== Hs2st1 – Heparan sulfate 2-O-sulfotransferase 1 in Mus musculus ==

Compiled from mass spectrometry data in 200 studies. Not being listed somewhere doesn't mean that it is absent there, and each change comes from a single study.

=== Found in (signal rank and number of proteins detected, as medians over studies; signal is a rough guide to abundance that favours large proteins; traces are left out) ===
forebrain excitatory neurons — no. 1300 of 4700 (1 study)
cancer-associated fibroblasts — no. 1600 of 5500 (1 study)
pancreatic cancer cells — no. 1900 of 7100 (1 study)
C2C12 myotubes — no. 1700 of 5300 (2 studies, 1500 to 1800)
primary myoblasts — no. 1700 of 5000 (2 studies)
MIN6 cells — no. 1900 of 5600 (2 studies, 1500 to 2400)
cortical cultures (Mus musculus with Human alphaherpesvirus 1) — no. 1700 of 4100 (1 study)
fibroblasts — no. 2300 of 7900 (1 study)
cortical cultures — no. 1800 of 4200 (1 study)
primary neurons — no. 2600 of 9200 (1 study)
embryonic fibroblasts — no. 2200 of 6500 (17 studies, middle half 1900 to 3200)
cortical thymic epithelial cells — no. 1500 of 2900 (1 study)
Neuro-2a cells — no. 2400 of 7200 (2 studies, 1400 to 3500)
dorsal root ganglion — no. 2800 of 8800 (2 studies, 2500 to 3100)
KP-1 cells — no. 1900 of 3600 (1 study)
lung — no. 2500 of 6500 (12 studies, middle half 2000 to 3000)
hepatoma cells — no. 2900 of 8600 (1 study)
KPK cells — no. 1900 of 3700 (1 study)
ovary — no. 2700 of 6900 (2 studies, 1600 to 3700)
NIH-3T3 cells — no. 2500 of 5800 (4 studies, 1500 to 3000)
MEF cells — no. 2300 of 5100 (1 study)
liver-recruited macrophages — no. 2200 of 4600 (1 study)
hippocampal neurons — no. 2900 of 7300 (2 studies, 2500 to 3400)
neural progenitor cells — no. 2700 of 6300 (1 study)
sperm — no. 2200 of 4200 (1 study)
lymph node fibroblastic reticular cells — no. 1800 of 2800 (1 study)
podocytes — no. 3000 of 7400 (1 study)
macrophages — no. 2600 of 5500 (2 studies, 2000 to 3200)
osteoclasts — no. 2100 of 3500 (1 study)
spermatogonia — no. 3000 of 7300 (1 study)
NSC-34 cells — no. 2800 of 6300 (1 study)
mast cells — no. 2900 of 6600 (1 study)
muscle satellite cells — no. 1900 of 2700 (1 study)
pericytes — no. 2600 of 5000 (1 study)
small intestine epithelium — no. 2600 of 4900 (1 study)
colon epithelial cells — no. 2900 of 6200 (2 studies, 2500 to 3300)
cortical neurons — no. 2800 of 5800 (6 studies, 1400 to 3500)
lung fibroblasts — no. 3100 of 7100 (1 study)
gonadal white adipocytes — no. 3300 of 7600 (1 study)
cortical GFP-negative cells — no. 2600 of 4700 (1 study)
pancreatic islets — no. 3200 of 7200 (4 studies, 2500 to 4500)
colon epithelium (Mus musculus with Citrobacter rodentium) — no. 3100 of 6300 (1 study)
Hepa 1-6 cells — no. 3500 of 7800 (1 study)
GT1-7 cells — no. 2400 of 3700 (1 study)
Y1 cells — no. 2300 of 3400 (1 study)
retina — no. 3400 of 7300 (3 studies, 3200 to 3700)
γδT17 cells — no. 3100 of 6100 (1 study)
bEnd.3 cells — no. 2900 of 5300 (2 studies, 2100 to 3700)
B16-F10 cells — no. 3400 of 7400 (1 study)
gastric epithelial cells — no. 2600 of 4400 (1 study)
calvarial osteoblasts — no. 2800 of 4800 (1 study)
cultured microglia — no. 3400 of 7000 (1 study)
NCU10K cells — no. 2400 of 3600 (1 study)
cortical astrocytes — no. 3300 of 6500 (1 study)
J774A.1 cells — no. 3200 of 5900 (1 study)
lung adenocarcinoma cells — no. 3100 of 5500 (1 study)
posterior presomitic mesoderm — no. 3500 of 7400 (1 study)
sublingual gland — no. 2600 of 3900 (1 study)
pancreas — no. 3600 of 7400 (2 studies, 3500 to 3600)
C2C12 cells — no. 3200 of 6100 (2 studies, 2600 to 3900)
muscle stem cells — no. 3400 of 6900 (1 study)
subcutaneous adipose tissue — no. 3900 of 8700 (1 study)
spinal cord macrophages — no. 3900 of 8400 (1 study)
embryonic stem cells — no. 3400 of 6600 (4 studies, 2100 to 4700)
visceral adipose tissue — no. 4000 of 8700 (1 study)
peritoneal mast cells — no. 2900 of 4700 (1 study)
bone marrow-derived macrophages — no. 3400 of 6400 (4 studies, 2200 to 4900)
MH22a cells — no. 3400 of 6300 (1 study)
embryo head — no. 3700 of 7400 (1 study)
immortalized bone marrow-derived macrophages — no. 3100 of 5100 (1 study)
brain endothelial cells — no. 3400 of 6400 (2 studies, 3100 to 3700)
ML-1 cells — no. 3600 of 7000 (1 study)
hippocampal graft (Homo sapiens with Mus musculus) — no. 3800 of 7600 (1 study)
kidney — no. 3900 of 8100 (4 studies, 3200 to 7300)
cortical neurons (Mus musculus with West Nile virus) — no. 3100 of 4800 (1 study)
BV-2 cells — no. 3800 of 7100 (2 studies, 3500 to 4000)
CLU177 cells — no. 2900 of 4100 (1 study)
B16 cells — no. 3400 of 5600 (1 study)
lung tumor — no. 3400 of 5500 (1 study)
somites — no. 3900 of 7500 (1 study)
tenocytes — no. 3600 of 6200 (1 study)
spermatocytes — no. 3800 of 7000 (1 study)
anterior presomitic mesoderm — no. 4000 of 7500 (1 study)
IMG microglial cells — no. 4100 of 7700 (2 studies, 3900 to 4200)
LLC cells — no. 3400 of 5500 (1 study)
spinal cord stem cell cultures — no. 3300 of 4900 (1 study)
CD8+ T cells — no. 3900 of 7100 (6 studies, 2600 to 4500)
immortalized macrophages — no. 3300 of 4900 (1 study)
N9 microglia — no. 3800 of 6300 (1 study)
mIMCD3 cells — no. 3500 of 5400 (1 study)
iKras PDAC cells — no. 3400 of 5100 (1 study)
spinal cord neural stem cells — no. 3500 of 5400 (1 study)
skin fibroblasts — no. 3500 of 5400 (1 study)
small cell lung cancer cells — no. 3700 of 5700 (1 study)
neocortex — no. 3500 of 5100 (1 study)
intestinal epithelial cells — no. 4200 of 7300 (1 study)
brown adipose tissue — no. 4400 of 7900 (1 study)
liver sinusoidal endothelial cells — no. 4000 of 6500 (1 study)
E0771 cells — no. 3900 of 6000 (1 study)
thymus — no. 4500 of 7900 (2 studies, 4200 to 4800)
glomeruli — no. 5000 of 9700 (1 study)
jejunum — no. 4400 of 7600 (2 studies, 2500 to 6400)
head — no. 3900 of 5800 (1 study)
hematopoietic progenitor cells — no. 4200 of 6600 (1 study)
colon — no. 5100 of 9400 (2 studies, 4400 to 5700)
pluripotent stem cells — no. 4400 of 7000 (1 study)
microglia — no. 4500 of 7200 (4 studies, 3200 to 5700)
liver — no. 4900 of 8600 (3 studies, 3500 to 5800)
cardiac outflow tract — no. 4200 of 6200 (1 study)
kidney tubules — no. 4400 of 6600 (1 study)
stomach — no. 4800 of 7700 (3 studies, 4700 to 5300)
hippocampus — no. 4500 of 6700 (3 studies, 4400 to 4600)
paw skin — no. 4600 of 6900 (2 studies, 4200 to 5100)
hepatocytes — no. 4900 of 7700 (2 studies, 4700 to 5100)
small intestine — no. 4600 of 6900 (1 study)
sciatic nerve — no. 4700 of 7100 (2 studies, 4500 to 4900)
adipose tissue — no. 4500 of 6500 (1 study)
kidney glomerulus — no. 5500 of 8800 (1 study)
brain — no. 5200 of 7800 (5 studies, 3700 to 6900)
testis — no. 5900 of 9600 (2 studies, 5100 to 6700)
thalamus — no. 6100 of 8800 (1 study)

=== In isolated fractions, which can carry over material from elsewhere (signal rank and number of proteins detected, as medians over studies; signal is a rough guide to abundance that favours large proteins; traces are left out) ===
COPI vesicles — no. 140 of 560 (1 study)
B16-F10 cells, protein aggregates — no. 290 of 1400 (1 study)
neocortex, polysomes — no. 380 of 2000 (1 study)
GT1-7 cells, mitochondria — no. 700 of 3400 (1 study)
lung, extracellular vesicles — no. 690 of 2600 (1 study)
C2C12 cells, nucleus — no. 1100 of 5800 (1 study)
bone marrow, membranes — no. 1800 of 8900 (1 study)
small intestinal epithelial cells, membranes — no. 1800 of 6400 (1 study)
lung, nuclear extract — no. 2000 of 7400 (1 study)

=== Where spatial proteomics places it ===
endoplasmic reticulum and golgi apparatus — E14TG2a cells
Golgi apparatus — kidney
cytoplasm (UniProt gives Golgi) — liver

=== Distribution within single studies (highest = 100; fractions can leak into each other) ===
dorsal root ganglion 100, paw skin 39, dorsal spinal cord 24, sciatic nerve 18
fractions of neural stem cells: nucleus 100, whole 39, cytosol 17
fractions of 4T1 cells: motile vesicles 100, 2800 g pellet 36, blebbisomes 8, large extracellular vesicles 6, down to small extracellular vesicles 5

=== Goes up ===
B cells purified from lymph nodes of adult C57BL/6 mice; anti-IgM (40 h) vs naive: quantified only in IgM (n=3)
B cells purified from lymph nodes of adult C57BL/6 mice; anti-IgM + anti-CD40 (40 h) vs naive: quantified only in IgM + CD40 (n=3)
EpCAM+ colonic epithelial cells sorted from distal colon of C57BL/6 mice; wild-type C. rodentium-attached cells (6 dpi) vs uninfected: 1.4-fold (n=3)
EpCAM+ colonic epithelial cells sorted from distal colon of C57BL/6 mice; CRM12 C. rodentium-attached cells (6 dpi) vs uninfected: 1.5-fold (n=3)
mouse embryonic fibroblasts and early iPSC colonies during reprogramming with Yamanaka factors; CYLD-deficient vs wild-type, day 3 of reprogramming: 2.5-fold (n=3)
mouse embryonic fibroblasts and early iPSC colonies during reprogramming with Yamanaka factors; CYLD-deficient vs wild-type, day 4 of reprogramming: 1.6-fold (n=3)
mouse embryonic stem cell-derived gastruloids; 120 h vs 0 h: 1.8-fold (n=3)
mouse embryonic stem cell-derived gastruloids; 72 h vs 0 h: 1.6-fold (n=3)
mouse embryonic stem cell-derived gastruloids; 96 h vs 0 h: 1.9-fold (n=3)
liver of male C57BL/6 mice; CCl4 vs olive oil control: 1.5-fold (n=3)
livers of adult female mice after 24 h fasting; hepatocyte Tsc1 knockout with RagA GTP vs wild type: 1.4-fold (n=4)
cytoplasmic fraction of livers from 3-month-old C57BL/6 mice; hepatocyte-specific Atg7 knockout vs control: 5.1-fold
cytoplasmic fraction of livers from 3-month-old C57BL/6 mice; hepatocyte Atg7 knockout with p62 S351A vs control: 4.6-fold
liver of adult male CD2F1 mice; C26 tumour-bearing cachexia vs PBS control, both vehicle-treated: 1.5-fold (n=4)
lung tissue of mice; bleomycin-induced fibrosis at day 28 vs healthy day 0: 1.7-fold (n=4)
lung tissue of mice; bleomycin vs saline, in Vcan heterozygous mice: 1.8-fold (n=3)
quiescent primary lung fibroblasts from mice, grown to confluence in culture; 32 °C vs 37 °C, both in 350 mOsm/l medium: 1.4-fold (n=2)
cultured primary mouse mast cells; IgE, IL-4 and IL-33 vs untreated: 1.6-fold (n=4)
matrix vesicles isolated from extracellular matrix of MC3T3-E1 mouse osteoblast cultures; day 21 vs day 7 of osteogenic differentiation: 1.3-fold (n=3)
mouse embryonic fibroblast (MEF) cells; osmotic stress (sucrose 450 mosm/L, 24 h) vs control medium, both mock transfected: 1.5-fold (n=5)
mouse NIH/3T3 fibroblasts; cycloheximide vs control: 1.7-fold (n=4)
sorted male germ cells from mouse testis; round spermatids vs late diplotene spermatocytes: 4.1-fold (n=3)
sciatic nerve of 4-week-old male mice; spared nerve injury vs sham surgery, 14 days after: 1.5-fold (n=6)
murine T cells; hypoxia vs normoxia, wild type: 1.9-fold (n=4)

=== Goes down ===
splenic follicular B cells from mice, sorted and activated in culture with anti-IgM and IL-4 for 24 h; Myc knockout vs control: 1.9-fold (n=3)
brain of C57BL/6J mice; 4 weeks vs 1 week of age: 2-fold (n=9)
mouse embryonic fibroblasts and early iPSC colonies during reprogramming with Yamanaka factors; day 3 vs day 0 of reprogramming, wild-type: 2.1-fold (n=3)
mouse embryonic fibroblasts and early iPSC colonies during reprogramming with Yamanaka factors; day 3 vs day 0 of reprogramming, CYLD-deficient: 1.6-fold (n=3)
kidney of C57BL/6J mice; 4 weeks vs 1 week of age: 1.9-fold (n=10)
allograft tumors of mouse melanoma cells grown in C57BL/6 mice; Ndufs4 knockout vs non-targeting control: 1.7-fold (n=4)
polysome fraction from neocortex of CD-1 mice; E17 vs E15.5: 1.6-fold (n=3)
sciatic nerve of C57BL/6J mice; 14-week-old vs 4-week-old females: 1.8-fold (n=3)

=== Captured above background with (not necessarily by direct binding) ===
lysosome immunoprecipitates from liver of adult mice; LysoTag (L+) lysosome IP vs control (L-) IP: 37-fold (n=3)

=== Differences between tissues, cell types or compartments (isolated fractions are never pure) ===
extracellular vesicles from mouse 4T1 breast cancer cells; MoVes vs small EVs: 19-fold higher (n=3)
extracellular vesicles from mouse 4T1 breast cancer cells; MoVes vs large EVs: 13-fold higher (n=3)
Mus musculus; cTECs vs mTECs: 1.5-fold higher (n=3)
Mus musculus; dorsal spinal cord vs dorsal root ganglia: 4.2-fold lower (n=6)
Mus musculus nuclear extract; lung vs liver, ZT7: 12-fold higher (n=3)
Mus musculus nuclear extract; lung vs liver, ZT10: 6.2-fold higher (n=3)
mouse neural stem cells; nucleus vs whole cell input: 2.6-fold higher (n=4)
mouse neural stem cells; nucleus vs cytosol: 5.9-fold higher (n=4)
Mus musculus; sorted mast cells vs total peritoneal exudate cells: 13-fold higher (n=6)